**Homo sapiens VPREB3 (Pre-B lymphocyte protein 3)**

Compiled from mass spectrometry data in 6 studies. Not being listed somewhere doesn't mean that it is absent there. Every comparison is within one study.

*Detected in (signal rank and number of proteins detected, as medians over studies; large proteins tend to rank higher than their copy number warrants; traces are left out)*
Ramos cells [rank 2000 of 6600 (3 studies, 1900 to 3200)]

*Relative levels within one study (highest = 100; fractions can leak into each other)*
COG-LL-319h cells 100, COG-LL-402h cells 62, MN-60 cells 49, MHH-CALL-3 cells 46, down to MOLT-16 cells 2

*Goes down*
human KASUMI-2 acute lymphoblastic leukemia cells; triciribine (24 h) vs DMSO (24 h): 1.5x (n=4)
human SU-DHL-6 diffuse large B cell lymphoma cells; DOT1L inhibitor plus EZH2 inhibitor vs DMSO: 1.8x (n=4)